# Zeatin

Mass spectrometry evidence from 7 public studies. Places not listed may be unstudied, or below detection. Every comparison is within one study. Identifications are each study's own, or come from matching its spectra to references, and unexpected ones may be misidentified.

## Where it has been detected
  cultured cells (Amycolatopsis) | 1 study
  plant extract (Euphorbiaceae) | 1 study
  lettuce (Lactuca sativa) | 1 study
  cultured cells (Streptomyces coelicolor) | 1 study
  leaf (Zea mays) | 1 study
  leaf (Zea mays with Cochliobolus heterostrophus) | 1 study

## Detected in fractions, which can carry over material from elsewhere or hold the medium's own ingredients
  cultured cells, culture medium (Nostoc sp. PCC 7120) | 1 study
  cultured cells, culture medium (Pseudo-nitzschia delicatissima) | 1 study
  cultured cells, culture medium (Pseudo-nitzschia galaxiae) | 1 study